Danio rerio srsf5a (Serine/arginine-rich splicing factor 5)

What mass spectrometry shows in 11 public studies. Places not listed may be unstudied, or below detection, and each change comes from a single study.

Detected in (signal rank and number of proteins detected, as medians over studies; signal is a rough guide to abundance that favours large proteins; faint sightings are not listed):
• larval trunk [rank 440 of 5700 (1 study)]
• endothelial cells [rank 420 of 2000 (1 study)]
• liver [rank 940 of 5200 (1 study)]
• testis [rank 510 of 1100 (1 study)]
• PAC2 cells [rank 1300 of 6400 (1 study)]
• eye [rank 920 of 2700 (1 study)]
• embryo [rank 930 of 2700 (2 studies, 250 to 1600)]
• atrium [rank 1500 of 5300 (1 study)]
• ventricle [rank 1500 of 5000 (1 study)]
• gastrointestinal tract [rank 880 of 1700 (1 study)]
• sperm [rank 2500 of 4700 (1 study)]